LOC100280390 – Glutathione S-transferase family protein, Zea mays [B8A3K1]

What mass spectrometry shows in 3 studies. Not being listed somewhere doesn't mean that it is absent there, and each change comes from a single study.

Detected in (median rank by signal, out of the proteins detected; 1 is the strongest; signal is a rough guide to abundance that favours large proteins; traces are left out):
root: #860 of 2200 (1 study)

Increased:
callus induced from immature embryo (one month) vs immature embryo [callus induced in culture from immature zygotic embryos of maize Tuxpeño VS-535 vs immature zygotic embryos of maize Tuxpeño VS-535]: quantified only in Callus from immature (n=3)
drought (10 days) vs well-watered, in inbred B73 [RuBisCO-depleted leaf extracts of maize inbred B73]: 1.5× (n=3)